Trypanosoma cruzi C4B63_32g236 Transketolase [A0A2V2VCH0]

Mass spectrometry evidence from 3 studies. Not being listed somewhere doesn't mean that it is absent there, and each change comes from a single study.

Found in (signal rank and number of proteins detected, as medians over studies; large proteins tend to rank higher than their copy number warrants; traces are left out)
- cultured cells; #81 of 3200 (1 study)
- cultured cells (Trypanosoma cruzi with Rattus norvegicus); #160 of 3100 (1 study)
- trypomastigotes; #610 of 2300 (1 study)

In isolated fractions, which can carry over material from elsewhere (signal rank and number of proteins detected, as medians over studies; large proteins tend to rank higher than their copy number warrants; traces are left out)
- cultured cells, soluble fraction; #61 of 2000 (1 study)

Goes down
- Trypanosoma cruzi Sylvio X10 cell culture-derived trypomastigotes from infected H9-C2 cardiomyocyte cultures vs Trypanosoma cruzi Sylvio X10 epimastigotes from axenic culture | cell-derived trypomastigotes vs epimastigotes | 1.6-fold (n=4)